== Akkermansia muciniphila Amuc_1525 – Prepilin-type N-terminal cleavage/methylation domain-containing protein ==

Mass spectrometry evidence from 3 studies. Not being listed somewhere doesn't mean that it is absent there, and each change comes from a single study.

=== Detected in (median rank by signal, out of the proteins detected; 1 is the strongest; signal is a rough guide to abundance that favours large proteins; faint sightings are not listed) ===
* cultured cells  #440 of 1100 (2 studies, 400 to 480)
* feces (Mus musculus with Bacteroides caecimuris with Akkermansia muciniphila)  #2100 of 3900 (1 study)

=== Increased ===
* added Akkermansia muciniphila vs Bacteroides caecimuris alone, in Hsp60-deleted mice [feces of gnotobiotic mice colonized with Bacteroides caecimuris]: quantified only in Hsp60 deletion, +Akkermansia (n=6)